**Saccharomyces cerevisiae Argininosuccinate synthase (ARG1) [P22768]**

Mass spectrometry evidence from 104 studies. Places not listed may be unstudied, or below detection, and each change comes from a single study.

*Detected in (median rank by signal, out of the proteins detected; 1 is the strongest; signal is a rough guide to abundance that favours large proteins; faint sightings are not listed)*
* meiotic cells — rank 120 of 2600 (1 study)
* cultured cells — rank 240 of 2800 (91 studies, middle half 120 to 490)
* colonies — rank 330 of 2500 (1 study)
* yeast bread (Triticum aestivum with Saccharomyces cerevisiae) — rank 840 of 1400 (1 study)

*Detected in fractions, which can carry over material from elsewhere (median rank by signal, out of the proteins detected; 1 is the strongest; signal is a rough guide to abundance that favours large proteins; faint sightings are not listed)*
* cultured cells, cytosol — rank 120 of 2600 (1 study)
* cultured cells, 12,000 g pellet — rank 270 of 3600 (1 study)
* cultured cells, soluble fraction — rank 240 of 2200 (4 studies, 97 to 680)
* cultured cells, 24,000 g pellet — rank 300 of 3400 (1 study)
* cultured cells, 3,000 g pellet — rank 360 of 3900 (1 study)
* cultured cells, 6,000 g pellet — rank 360 of 4000 (1 study)
* cultured cells, 1,000 g pellet — rank 380 of 3900 (1 study)
* cultured cells, mitochondria — rank 490 of 3300 (2 studies, 450 to 540)
* cultured cells, 78,000 g pellet — rank 590 of 2800 (1 study)
* cultured cells, chromatin — rank 800 of 4600 (1 study)
* cultured cells, insoluble fraction — rank 680 of 2800 (1 study)

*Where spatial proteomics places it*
* cytosol — yeast cells

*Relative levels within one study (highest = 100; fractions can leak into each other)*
* fractions of cultured cells: whole 100, crude membranes 10, ER membranes, Rtn1 immunoisolation 6, carbonate-washed membranes 5
* fractions of cultured cells: 100 kDa filter retentate 100, 50 kDa filter retentate 29
* fractions of cultured cells: cytosol 100, 3,000 g pellet 26, 1,000 g pellet 22, 12,000 g pellet 22, down to 78,000 g pellet 7

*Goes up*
* 42 °C for 30 min then recovery at 25 °C vs 25 °C, in soluble fraction of Saccharomyces cerevisiae cultures: 3.4× (n=3)
* nitrogen limitation (C/N 50) vs carbon limitation, in Saccharomyces cerevisiae chemostat cultures at dilution rate 0.2 per hour: 1.5× (n=2)
* replicatively aged vs young cells, both in normal 2% dextrose, in whole-cell extracts of Saccharomyces cerevisiae cells sorted by replicative age: 6.5× (n=3)
* ups1Δ vs wild type, in Saccharomyces cerevisiae cells grown in synthetic complete glucose medium: 2× (n=4)
* tryptophan-lacking vs tryptophan-containing medium, both in hydroxyurea, in ymr1∆ inp53∆ mutant Saccharomyces cerevisiae cells: 3.9× (n=3)
* 42 °C for 60 min vs 25 °C, Hsf1-depleted Msn2/4-deleted cells, in Saccharomyces cerevisiae cells: 1.5× (n=3)
* pho81 deletion vs wild type, both under phosphate starvation, in Saccharomyces cerevisiae W303-derived yeast cells: 2.4× (n=3)
* atg13 pho81 double deletion vs wild type, both under phosphate starvation, in Saccharomyces cerevisiae W303-derived yeast cells: 2.2× (n=3)
* desiccated and rehydrated soluble fraction vs total lysate, in clarified lysate of Saccharomyces cerevisiae BY4742 cells from log-phase culture: 1.9× (n=3)
* oleate vs glucose as carbon source, in whole cells of Saccharomyces cerevisiae strain BY4741: 2.7× (n=4)
* prior heat shock vs no heat shock, 1 h glucose starvation, in haploid Saccharomyces cerevisiae cells grown in SCD medium: 1.6× (n=4)

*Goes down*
* tunicamycin (4 h) vs untreated, in wild-type Saccharomyces cerevisiae cells grown in SCD medium: 2.3× (n=4)
* tunicamycin (4 h) vs untreated, in rpn4 deletion cells, in wild-type Saccharomyces cerevisiae cells grown in SCD medium: 1.6× (n=4)
* NatA catalytic subunit (naa10) knockout vs wild type, both in synthetic complete medium at 30 °C, in BY4741 yeast cells: 1.5× (n=4)
* NatB catalytic subunit (naa20) knockout vs wild type, both in synthetic complete medium at 30 °C, in BY4741 yeast cells: 2.3× (n=4)
* NatA knockout vs wild type, both grown on glycerol, in BY4741 yeast cells: 2.4× (n=3)
* 12 °C vs 30 °C, in Saccharomyces cerevisiae bioethanol strain Ethanol Red grown in anaerobic glucose-limited chemostats: 4.1× (n=3)
* 37 °C for 60 min vs 25 °C, wild type, in Saccharomyces cerevisiae cells: 2× (n=3)
* GC7 vs no GC7, both in wild type under 6 h nitrogen starvation, in Saccharomyces cerevisiae BY4741 yeast cells: 1.6× (n=4)
* spe1 deletion vs wild type, both under 6 h nitrogen starvation, in Saccharomyces cerevisiae BY4741 yeast cells: 2.1× (n=4)
* 8 mM DTT (2 h) vs untreated, in whole-cell homogenate of Saccharomyces cerevisiae (strain SSY122) cells grown in SCD medium: 1.7× (n=3)
* 2 ug/ml tunicamycin (3 h) vs untreated, in whole-cell homogenate of Saccharomyces cerevisiae (strain SSY122) cells grown in SCD medium: 1.9× (n=3)
* ethanol vs glucose as carbon source, wild type, in Saccharomyces cerevisiae cells: 2.2× (n=4)
* FAS2 promoter swap vs wild type, in baker's yeast cells: 1.8× (n=4)
* FAS2 promoter and 5' UTR swap vs wild type, in baker's yeast cells: 2× (n=4)
* strain YSy764 vs wild-type BY4741, both in SCG medium, in Saccharomyces cerevisiae cells: 1.8× (n=3)

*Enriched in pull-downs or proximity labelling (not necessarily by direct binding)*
* GFP-Atg11 pull-down vs GFP alone, in anti-GFP pull-downs from phosphate-starved Saccharomyces cerevisiae cells: 8.4× (n=4)
* ALFA-tagged Lcb1 lacking transmembrane helix 1 pull-down vs untagged control pull-down, in anti-ALFA pull-downs from Saccharomyces cerevisiae cells: 8.4× (n=3)

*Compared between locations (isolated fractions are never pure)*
* pellet vs supernatant fraction, unstressed, in high-speed sedimentation fractions of cross-linked lysate of Saccharomyces cerevisiae cells expressing Myc-tagged Tpk3: 28× lower (n=3)
* Elo3-isolated ER membranes vs whole cell lysate, in Saccharomyces cerevisiae cells expressing Elo3 bait grown in SCD complete medium: 12× lower (n=3)
* Rtn1-isolated ER membranes vs whole cell lysate, in Saccharomyces cerevisiae cells expressing Rtn1 bait grown in SCD complete medium: 7.6× lower (n=3)

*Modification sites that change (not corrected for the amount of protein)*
* T173 phosphorylation (P22768): rapamycin for 1 h vs untreated, in npr1 deletion cells, in Saccharomyces cerevisiae cells grown in synthetic dextrose complete medium: 1.6× higher (n=3)
* T173 phosphorylation (P22768): starvation vs exponential growth, in Saccharomyces cerevisiae BY4741 cells: 1.9× higher (n=2)